P12902 – Non-histone chromosomal protein HMG-14A, Gallus gallus

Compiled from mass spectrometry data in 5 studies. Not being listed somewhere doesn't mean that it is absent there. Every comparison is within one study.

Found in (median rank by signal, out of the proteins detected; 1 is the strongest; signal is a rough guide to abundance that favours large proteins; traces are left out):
  brain; #1400 of 6300 (1 study)
  DT40 cells; #1500 of 4100 (1 study)
  embryonic fibroblasts; #1200 of 2300 (1 study)
  bursa of Fabricius (Gallus gallus with Reticuloendotheliosis virus); #3800 of 5600 (1 study)

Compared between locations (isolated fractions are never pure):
  migrasomes (collagen) vs cell body — Gallus gallus embryo cells — 4.9× lower (n=3)
  migrasomes (trypsin) vs cell body — Gallus gallus embryo cells — 6.7× lower (n=2)